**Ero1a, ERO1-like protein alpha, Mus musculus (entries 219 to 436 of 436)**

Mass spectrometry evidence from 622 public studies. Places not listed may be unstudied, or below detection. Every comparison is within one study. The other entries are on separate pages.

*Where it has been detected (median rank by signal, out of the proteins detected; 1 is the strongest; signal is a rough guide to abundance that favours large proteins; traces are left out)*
  hippocampal CA pyramidal cell layer  rank 2000 of 3800 (1 study)
  neural stem cells  rank 2000 of 4000 (3 studies, 1400 to 3200)
  cortico-hippocampal neurons  rank 2000 of 3800 (1 study)
  skeletal muscle  rank 2600 of 6500 (3 studies, 1700 to 3600)
  1-cell embryo  rank 1600 of 2500 (1 study)
  sublingual gland  rank 2000 of 3900 (1 study)
  Pfa1 cells  rank 2100 of 4100 (1 study)
  MPC3 cells  rank 1600 of 2500 (1 study)
  late 2-cell embryo  rank 2400 of 5200 (2 studies, 2000 to 2700)
  oocytes  rank 2000 of 3700 (3 studies, 1600 to 3100)
  brown adipose tissue  rank 2200 of 4700 (8 studies, middle half 1900 to 2700)
  CLU177 cells  rank 2100 of 4100 (1 study)
  diaphragm  rank 2600 of 6100 (1 study)
  kidney  rank 2500 of 5800 (20 studies, middle half 2000 to 2700)
  muscle satellite cells  rank 1700 of 2700 (1 study)
  striatum  rank 2600 of 6100 (6 studies, 1700 to 3300)
  MII oocytes  rank 2400 of 5200 (2 studies, 2300 to 2600)
  cerebral cortex  rank 2700 of 6500 (10 studies, middle half 2500 to 3400)
  left atrium  rank 2500 of 5300 (2 studies, 2400 to 2600)
  RAW264.7 cells (Mus musculus with Streptococcus suis)  rank 1800 of 2800 (1 study)
  marginal zone B cells  rank 2400 of 4900 (1 study)
  splenic marginal zone B cells  rank 2400 of 4900 (1 study)
  spinal cord  rank 2500 of 5400 (2 studies, 2300 to 2800)
  back skin  rank 2100 of 3600 (1 study)
  retina  rank 2400 of 4800 (7 studies, 1700 to 2700)
  prefrontal cortex  rank 2600 of 5600 (4 studies, 2300 to 3100)
  primary neurons  rank 3400 of 9200 (1 study)
  spinal cord stem cell cultures  rank 2500 of 4900 (1 study)
  muscle  rank 2100 of 3500 (1 study)
  sciatic nerve  rank 2900 of 6700 (4 studies, 1800 to 3000)
  spleen B cells  rank 2800 of 5900 (2 studies, 2700 to 2800)
  brain  rank 2800 of 6000 (27 studies, middle half 2500 to 3300)
  inhibitory forebrain neurons  rank 2300 of 3800 (1 study)
  neural retina  rank 2900 of 6200 (2 studies, 2500 to 3300)
  naive CD8+ T cells  rank 2600 of 4700 (2 studies, 2200 to 2900)
  cerebellum  rank 3100 of 6700 (4 studies, 2700 to 3400)
  hippocampus  rank 2700 of 5000 (23 studies, middle half 2500 to 3100)
  ovary  rank 3100 of 6900 (2 studies, 2600 to 3700)
  cortical neurons  rank 2900 of 5800 (6 studies, 1300 to 3300)
  dentate gyrus granule cell layer  rank 2300 of 3700 (1 study)
  neocortex  rank 2800 of 5100 (1 study)
  frontal cortex  rank 2800 of 5400 (2 studies, 2800 to 2900)
  heart left ventricle  rank 2800 of 5000 (3 studies, 2700 to 3500)
  AML12 cells  rank 2500 of 4100 (3 studies, 1900 to 2600)
  right ventricle  rank 2700 of 4900 (2 studies, 2500 to 2900)
  NCU10K cells  rank 2400 of 3600 (1 study)
  muscle stem cells  rank 3000 of 5900 (2 studies, 1800 to 4200)
  paw skin  rank 3300 of 6900 (2 studies, 3000 to 3600)
  left ventricle  rank 2800 of 4900 (3 studies, 2700 to 3800)
  colon (Mus musculus with Citrobacter rodentium)  rank 2800 of 4700 (1 study)
  heart  rank 3000 of 5500 (9 studies, middle half 2600 to 3500)
  preCFU-E bone marrow progenitors  rank 2900 of 4400 (1 study)
  spinal cord neural stem cells  rank 3300 of 5400 (1 study)

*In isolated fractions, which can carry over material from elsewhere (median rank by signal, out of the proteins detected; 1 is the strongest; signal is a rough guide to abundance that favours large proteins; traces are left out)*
  Renca cells, extracellular vesicles  rank 49 of 840 (1 study)
  small intestinal epithelial cells, membranes  rank 180 of 6400 (1 study)
  bone marrow-derived dendritic cells, phagosomes  rank 140 of 2300 (1 study)
  bone marrow, membranes  rank 330 of 8500 (1 study)
  mesothelial cells, membranes  rank 380 of 6000 (1 study)
  dental epithelium, cytoplasm  rank 150 of 790 (1 study)
  brown adipocytes, mitochondria  rank 380 of 3200 (1 study)
  embryonic fibroblasts, membranes  rank 420 of 3700 (1 study)
  J774 macrophages, light membranes  rank 400 of 3100 (1 study)
  placenta, extracellular vesicles  rank 270 of 1200 (1 study)
  small intestinal epithelial cells, cytosol  rank 560 of 4900 (1 study)
  primary myoblasts, cytoplasm  rank 600 of 3800 (1 study)
  intestinal organoids, mitochondria  rank 510 of 2700 (1 study)
  E0771 LM2 cells, plasma membrane  rank 600 of 3300 (1 study)
  bone marrow neutrophils, neutrophil extracellular traps  rank 730 of 4600 (1 study)
  hepatic stellate cells, membranes  rank 700 of 3900 (1 study)
  brain endothelial cells, extracellular vesicles  rank 810 of 4900 (1 study)
  lung, extracellular vesicles  rank 610 of 2600 (1 study)
  bone marrow neutrophils, neutrophil extracellular traps (Mus musculus with SFTS virus)  rank 790 of 4200 (1 study)
  primary hepatocytes, insoluble fraction  rank 570 of 2200 (1 study)
  brain, extracellular vesicles  rank 570 of 2100 (1 study)
  hepatic stellate cells, cytosol  rank 830 of 3100 (1 study)
  brain microvessels, microvascular fragments  rank 1400 of 9100 (1 study)
  cancer-associated fibroblasts, culture medium  rank 940 of 3400 (1 study)
  bone marrow, cytoplasm  rank 1500 of 8000 (1 study)
  lung, nuclear extract  rank 1700 of 7400 (1 study)
  brain, membranes  rank 1400 of 4600 (1 study)
  C2C12 cells, cytoplasm  rank 1700 of 6900 (1 study)
  liver, cytoplasm  rank 1900 of 6600 (1 study)
  hippocampus, synaptosomes  rank 2200 of 8100 (1 study)
  cerebral cortex, synaptosomes  rank 2200 of 8100 (1 study)

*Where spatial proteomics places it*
  endoplasmic reticulum and golgi apparatus  E14TG2a cells
  endoplasmic reticulum  cortical neurons

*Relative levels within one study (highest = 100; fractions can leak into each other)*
  right atrium 100, left atrium 74, right ventricle 51, left ventricle 49
  lung 100, kidney 68, spleen 33, thymus 32
  MII oocytes 100, late 1-cell embryo 95, 4-cell embryo 87, late 2-cell embryo 80, down to blastocyst 22
  cultured microglia 100, BV-2 cells 72, microglia 10
  bone marrow 100, stomach 65, small intestine 63, gonadal adipose tissue 53, down to skeletal muscle 23
  dorsal root ganglion 100, sciatic nerve 49, dorsal spinal cord 46, paw skin 33
  fractions of 4T1 cells: motile vesicles 100, blebbisomes 24, 2800 g pellet 22, large extracellular vesicles 12, down to small extracellular vesicles 2

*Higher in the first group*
  Lactobacillus reuteri lysate vs untreated, day 2 of differentiation [3T3-L1 adipocytes differentiated in culture]: 1.6-fold (n=4)
  Lactobacillus reuteri lysate vs untreated, day 8 of differentiation [3T3-L1 adipocytes differentiated in culture]: 2.4-fold (n=4)
  obese vs lean mice, ultracentrifugation-isolated AdEVs [adipocyte-derived extracellular vesicles from epididymal white adipose tissue of male C57BL/6J mice, isolated by ultracentrifugation]: 1.8-fold (n=4)
  LPS + IL-4 stimulation vs naive [primary B cells from mouse lymph nodes, activated in culture]: 2.6-fold (n=3)
  activated vs naive [primary B cells from mouse lymph nodes]: 2.3-fold (n=3)
  LPS and IL-4 (24 h) vs naive [CD19+ B cells sorted from lymph nodes of adult C57BL/6 mice]: 1.6-fold (n=3)
  TLR9 ligand added vs none, in wild-type B cells stimulated with anti-IgM and anti-CD40 [splenic CD23+ B cells from mice, purified and stimulated in vitro]: 2-fold (n=4)
  TLR9 ligand added vs none, in Rock1 knockout B cells stimulated with anti-IgM and anti-CD40 [splenic CD23+ B cells from mice, purified and stimulated in vitro]: 1.9-fold (n=4)
  anti-CD40 + IL-4 (40 h) vs naive [B cells purified from lymph nodes of adult C57BL/6 mice]: 3.3-fold (n=3)
  anti-IgM (40 h) vs naive [B cells purified from lymph nodes of adult C57BL/6 mice]: 3-fold (n=3)
  anti-IgM + anti-CD40 (40 h) vs naive [B cells purified from lymph nodes of adult C57BL/6 mice]: 5.1-fold (n=3)
  anti-IgM + anti-CD40 + IL-4 (40 h) vs naive [B cells purified from lymph nodes of adult C57BL/6 mice]: 8-fold (n=3)
  anti-IgM + IL-4 (40 h) vs naive [B cells purified from lymph nodes of adult C57BL/6 mice]: 5.2-fold (n=3)
  4 weeks vs 1 week of age [brain of C57BL/6J mice]: 1.7-fold (n=9)
  Mtch2 siRNA knockdown vs control siRNA [mitochondria isolated from immortalized mouse brown adipocytes differentiated in culture]: 2.1-fold (n=4)
  germline Ucp1 knockout vs wild type [brown adipose tissue of adult mice]: 1.7-fold (n=8)
  Emc3 knockout vs floxed control [brown adipose tissue of mice]: 1.9-fold (n=3)
  T-cadherin siRNA vs control siRNA [C2C12 mouse myotubes]: 1.5-fold (n=4)
  sorafenib vs DMSO [C2C12 mouse myotubes]: 1.5-fold (n=3)
  24 h starvation vs untreated [cultured Kras-driven mouse cancer cells (PMXS vector control line)]: 1.4-fold (n=3)
  CD3/CD28 activation for 48 h vs non-stimulated, empty vector [primary CD4+ T cells from mice transduced with an empty vector]: 1.6-fold (n=4)
  CD3/CD28 stimulation for 48 h vs not stimulated, Foxk1 knockout [CD8+ T cells from wild-type mice]: 1.9-fold (n=4)
  epithelial Dhps deletion vs floxed control, both infected with Citrobacter rodentium [isolated colonic epithelial cells of mice]: 1.9-fold (n=3)
  ZNG1 mutant vs wild type, both with Beng50 [cultured mouse cells with mutant ZNG1 vs cultured mouse cells with wild-type ZNG1]: 1.9-fold (n=4)
  CYLD-deficient vs wild-type, day 3 of reprogramming [mouse embryonic fibroblasts and early iPSC colonies during reprogramming with Yamanaka factors]: 1.6-fold (n=3)
  hypoxia (2% O2, 48 h) vs normoxia (20% O2) [mouse E14 embryonic stem cells cultured without feeders]: 1.9-fold (n=2)
  hypoxia (2% O2, 7 days) vs normoxia (20% O2) [mouse E14 embryonic stem cells cultured without feeders]: 2.5-fold (n=2)
  Ctu1 knockout vs control, both with 50 nM rapamycin [mouse EPP2 pancreatic cancer cells with doxycycline-induced Cas9]: 1.6-fold (n=5)
  Elp3 knockout vs control, both with 50 nM rapamycin [mouse EPP2 pancreatic cancer cells with doxycycline-induced Cas9]: 1.6-fold (n=5)
  RDEB vs wild type, 3-4 weeks old [forepaws of mice]: 2.2-fold (n=3)
  heterozygous Chchd10 mutant knock-in vs wild type [heart tissue of mice]: 2.2-fold (n=4)
  Barth syndrome model vs wild type, both given solvent [heart tissue of mice]: quantified only in Barth model (n=3)
  AAV wild-type Rbm20 vs PBS, in wild-type mice [hearts of mice]: 1.8-fold (n=4)
  Rbm20-R636Q homozygous (DCM) vs wild type, both given PBS [hearts of mice]: 1.6-fold (n=4)
  Rbm20 P635L knock-in vs wild type [NP-40 soluble fraction of left ventricles of 14-17 week old mice]: 1.3-fold (n=6)
  Lrrc58 siRNA B vs scramble siRNA [primary hepatocytes isolated from mouse liver, cultured]: 1.3-fold (n=5)
  day 4 neutrophils vs day 0 progenitors, control cells [neutrophils differentiated from mouse Hoxb8 cells for 4 days vs mouse Hoxb8 cell-derived progenitors, before differentiation]: 2.9-fold (n=3)
  Pam3CSK4 (100 ng/mL, 6 h) vs untreated [immortalized bone-marrow-derived macrophages from mice]: 1.9-fold (n=3)
  extracellular Kdo2-lipid A (1 ng/mL, 24 h) vs untreated [immortalized bone-marrow-derived macrophages from mice]: 2-fold (n=3)
  transfected Kdo2-lipid A (1 ng/mL, 24 h) vs untreated [immortalized bone-marrow-derived macrophages from mice]: 2-fold (n=3)
  Pam3CSK4 priming then transfected lipid IVa vs untreated [immortalized bone-marrow-derived macrophages from mice]: 1.5-fold (n=3)
  Foxn1 overexpression vs GFP control, both in hypoxia [cultured mouse keratinocytes co-cultured with dermal fibroblasts]: 1.6-fold
  DEN-induced tumor vs saline-treated liver [mitochondria isolated from liver of adult C3H/HeJ mice]: 2.3-fold (n=8)
  DEN-induced tumor vs nontumor tissue of DEN-treated mice [mitochondria isolated from liver of adult C3H/HeJ mice]: 3.2-fold (n=9)
  Apc/Smad4 intestinal cancer cachexia vs wild-type littermates, females [liver of C57BL/6N-background mice]: 1.3-fold (n=2)
  hepatocyte Tsc1 knockout with RagA GTP vs wild type [livers of adult female mice after 24 h fasting]: 1.7-fold (n=4)
  hepatocyte-specific Atg7 knockout vs control [cytoplasmic fraction of livers from 3-month-old C57BL/6 mice]: 3.7-fold
  hepatocyte Atg7 knockout with p62 S351A vs control [cytoplasmic fraction of livers from 3-month-old C57BL/6 mice]: 2.5-fold
  hepatocyte Atg7 knockout with p62 T352A vs control [cytoplasmic fraction of livers from 3-month-old C57BL/6 mice]: 2.2-fold
  LPS vs saline control [lung of adult male C57BL/6 mice]: 1.7-fold (n=3)
  LPS plus insulin vs saline control [lung of adult male C57BL/6 mice]: 1.7-fold (n=3)
  Neisseria OMVs (50 µg/mL, 24 h) vs PBS [mouse macrophages in culture]: 1.9-fold (n=3)
  IgE and IL-33 vs untreated [cultured primary mouse mast cells]: 1.7-fold (n=4)
  IL-4 and IL-33 vs untreated [cultured primary mouse mast cells]: 2.1-fold (n=4)
  IgE, IL-4 and IL-33 vs untreated [cultured primary mouse mast cells]: 3-fold (n=4)
  osmotic stress (sucrose 450 mosm/L, 24 h) vs control medium, both mock transfected [mouse embryonic fibroblast (MEF) cells]: 2.1-fold (n=5)
  osmotic stress (sucrose 450 mosm/L, 24 h) vs control medium, both Bpgm knockdown [mouse embryonic fibroblast (MEF) cells]: 2.3-fold (n=5)
  APP NL-G-F knock-in vs wild type, 12 months old [CD11b-positive microglia isolated from cerebrum of mice]: 1.7-fold (n=3)
  8F mini-oocytes (day 21) vs in vivo fully grown oocytes [oocyte-like cells (mini-oocytes) induced in culture from mouse embryonic stem cells vs fully grown oocytes collected from ovaries of mice]: 2.3-fold (n=3)
  valinomycin vs vehicle [mouse NIH-3T3 fibroblasts]: 5.6-fold (n=3)
  valinomycin with oleic acid vs valinomycin alone [mouse NIH-3T3 fibroblasts]: 1.5-fold (n=3)
  anoxia vs normoxia, both in soft collagen matrix [NIH 3T3 mouse fibroblasts embedded in 3D collagen type I matrices]: 5-fold (n=3)
  anoxia vs normoxia, both in stiff collagen matrix [NIH 3T3 mouse fibroblasts embedded in 3D collagen type I matrices]: 4.6-fold (n=3)
  beta-cell Atg7 knockout vs littermate control [islets of Langerhans from young adult mice]: 1.6-fold (n=3)
  24 h 2D culture of primary hepatocytes vs whole liver [primary hepatocytes isolated from liver of adult male C57BL/6NTac mice and 2D-cultured vs liver of adult male C57BL/6NTac mice]: 5.3-fold (n=8)
  high-fat diet, L-NAME and chronic hypoxia vs standard chow diet [right ventricle of adult mice]: 1.7-fold (n=4)
  imiquimod with vehicle gel vs vehicle gel only [back skin of adult mice]: 1.5-fold (n=6)
  activated (CD11a-positive) vs control (CD11a-negative) CD4+ T cells, in wild-type mice [flow-sorted splenic CD4+ T cells from Plasmodium chabaudi-infected mice at day 6 of infection]: 1.6-fold (n=3)
  hypoxia vs normoxia, wild type [murine T cells]: 2.3-fold (n=4)

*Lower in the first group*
  low-quality vs standard-quality feeder layer, medium at 16 h [conditioned medium of lethally irradiated mouse 3T3-J2 fibroblast feeder cells]: 2.4-fold (n=3)
  8-cell embryo vs 4-cell embryo [mouse oocytes and preimplantation embryos]: 2.3-fold (n=3)
  trametinib plus nintedanib (3 days) vs untreated [secreted proteins in concentrated culture supernatant of mouse 9091 pancreatic cancer cells]: 1.7-fold (n=3)
  trametinib plus nintedanib (7 days) vs untreated [secreted proteins in concentrated culture supernatant of mouse 9091 pancreatic cancer cells]: 1.7-fold (n=3)
  rapamycin vs no rapamycin, both with anti-IgM + anti-CD40 + IL-4 [primary B cells from mouse lymph nodes, activated in culture]: 1.9-fold (n=3)
  Psme3 siRNA vs control luciferase siRNA [mouse C2C12 myoblast cells]: 1.6-fold (n=2)
  Zbed6 knockout vs wild type [C2C12 mouse myoblast cells]: 2.7-fold
  PD184352 (2 uM) vs no inhibitor, both GP33-stimulated for 24 h [CD8 T cells sorted from lymph nodes of P14 TCR-transgenic mice after in vitro peptide stimulation]: 2-fold (n=3)
  NAE1 knockout vs wild type [activated CD8+ T cells from mice]: 6.3-fold (n=4)
  MLN4924 vs untreated wild type [activated CD8+ T cells from mice]: 1.8-fold (n=4)
  oxaliplatin (50 uM, 48 h) vs vehicle [cultured dorsal root ganglion explants of adult wild-type mice]: 1.7-fold (n=4)
  day 3 vs day 0 of reprogramming, wild-type [mouse embryonic fibroblasts and early iPSC colonies during reprogramming with Yamanaka factors]: 2-fold (n=3)
  day 3 vs day 0 of reprogramming, CYLD-deficient [mouse embryonic fibroblasts and early iPSC colonies during reprogramming with Yamanaka factors]: 2-fold (n=3)
  Lonp1 siRNA knockdown (48 h) vs non-targeting siRNA [immortalized mouse embryonic fibroblasts]: 2.1-fold (n=3)
  Clpp knockout plus Lonp1 knockdown vs control [immortalized mouse embryonic fibroblasts]: 1.7-fold (n=3)
  48 h of epiblast-like cell induction vs untreated [mouse embryonic stem cells (E14TG2a) differentiated towards epiblast-like cells]: 1.6-fold (n=4)
  48 h vs 0 h [mouse embryonic stem cell-derived gastruloids]: 2.1-fold (n=3)
  72 h vs 0 h [mouse embryonic stem cell-derived gastruloids]: 1.6-fold (n=3)
  96 h vs 0 h [mouse embryonic stem cell-derived gastruloids]: 2-fold (n=3)
  extracellular lipid IVa vs extracellular Kdo2-lipid A (1 ng/mL, 24 h) [immortalized bone-marrow-derived macrophages from mice]: 2-fold (n=3)
  LPS (6 h) vs untreated [immortalized mouse macrophages (wild type)]: 1.8-fold (n=3)
  LPS (6 h) vs untreated, in MARCKS knockout cells [immortalized mouse macrophages with CRISPR MARCKS knockout]: 1.8-fold (n=3)
  Nrf2 knockout vs wild type [mitochondria-enriched fractions from early-passage intestinal organoids of C57BL/6 mice]: 4.2-fold (n=3)
  postnatal day 30 vs postnatal day 1, wild type [whole lenses of postnatal day 30 C57BL/6J mice vs whole lenses of postnatal day 1 C57BL/6J mice]: 1.5-fold (n=3)
  4 weeks vs 1 week of age [liver of C57BL/6J mice]: 2.2-fold (n=10)
  p62 S351A knock-in vs p62 wild type, both with hepatocyte Atg7 knockout [cytoplasmic fraction of livers from 3-month-old C57BL/6 mice]: 1.5-fold
  p62 T352A knock-in vs p62 wild type, both with hepatocyte Atg7 knockout [cytoplasmic fraction of livers from 3-month-old C57BL/6 mice]: 1.7-fold
  32 °C vs 37 °C, both in 350 mOsm/l medium [quiescent primary lung fibroblasts from mice, grown to confluence in culture]: 2.4-fold (n=2)
  MARCH1 overexpression vs control vector [cell-surface proteins captured from mouse M1 myeloid leukemia cells]: 2.1-fold (n=5)
  GCN2iB vs DMSO, in normal arginine medium [mouse MBEC4 brain microvascular endothelial cells]: 1.8-fold (n=3)
  GCN2iB vs DMSO, in low arginine medium [mouse MBEC4 brain microvascular endothelial cells]: 2-fold (n=3)
  tirapazamine-resistant subline (kept in 5 µM tirapazamine) vs parental line [mouse MH22a hepatoma cells]: 1.4-fold (n=3)

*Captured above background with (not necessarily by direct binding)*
  TurboID pull-down vs general negative control [TurboID streptavidin pull-downs from mouse embryonic fibroblast cells]: 3-fold (n=5)
  EU-labelled vs no-EU control, 2 h of NANOG degradation [EU-RNA click-chemistry pull-downs from mouse embryonic stem cells]: quantified only in EU 2 h (n=3)
  EU-labelled vs no-EU control, 6 h of NANOG degradation [EU-RNA click-chemistry pull-downs from mouse embryonic stem cells]: quantified only in EU 6 h (n=3)
  APEX2-CCNF biotinylation with biotin-phenol vs without biotin-phenol [streptavidin pull-downs from mouse N2a cells stably expressing myc-APEX2-CCNF]: 2-fold (n=3)

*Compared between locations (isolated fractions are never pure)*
  MoVes vs small EVs [extracellular vesicles from mouse 4T1 breast cancer cells]: 45-fold higher (n=3)
  MoVes vs large EVs [extracellular vesicles from mouse 4T1 breast cancer cells]: 7.4-fold higher (n=3)
  brain capillary fraction vs whole brain lysate [Mus musculus]: 2.3-fold higher (n=4)
  isolated brain endothelial cells vs full brain tissue [Mus musculus]: 2.4-fold higher (n=4)
  dorsal spinal cord vs dorsal root ganglia [Mus musculus]: 2.1-fold lower (n=6)
  kidney vs liver, ZT4 [Mus musculus nuclear extract]: 1.6-fold higher (n=3)
  liver vs brain [Mus musculus]: 1.3-fold higher (n=2)
  liver vs brain [Mus musculus]: 1.5-fold higher (n=2)
  lung vs liver, ZT7 [Mus musculus nuclear extract]: 5.6-fold higher (n=3)
  sorted mast cells vs total peritoneal exudate cells [Mus musculus]: 2.2-fold higher (n=6)
  pDC vs cDC1 [Mus musculus]: 1.7-fold lower (n=4)
  podocytes vs endothelial cells [Mus musculus]: 1.9-fold higher (n=5)
  right atrium vs right ventricle [heart tissue of mice]: 1.9-fold higher (n=3)
  TIS vs parental cell lysate [Mus musculus T-cell blasts]: 9.4-fold lower (n=3)
  exosomes vs parental cell lysate [Mus musculus T-cell blasts]: 3.5-fold lower (n=3)
  TIS vs parental cell lysate [Mus musculus T-cell blasts]: 7.1-fold lower (n=3)
  exosomes vs parental cell lysate [Mus musculus T-cell blasts]: 2.2-fold lower (n=3)

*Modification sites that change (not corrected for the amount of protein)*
  S106 phosphorylation (Q8R180): dexamethasone vs untreated, both insulin-stimulated [mouse 3T3-L1 adipocytes differentiated in culture]: 2.9-fold lower (n=4)
  S106 phosphorylation (Q8R180): dexamethasone vs untreated, both unstimulated [mouse 3T3-L1 adipocytes differentiated in culture]: 3-fold lower (n=4)
  S142 and/or S144 phosphorylation (Q8R180): insulin (100 nM, 10 min) vs no insulin, in MPQ-treated cells [mouse 3T3-L1 adipocytes differentiated in culture]: 4-fold higher (n=4)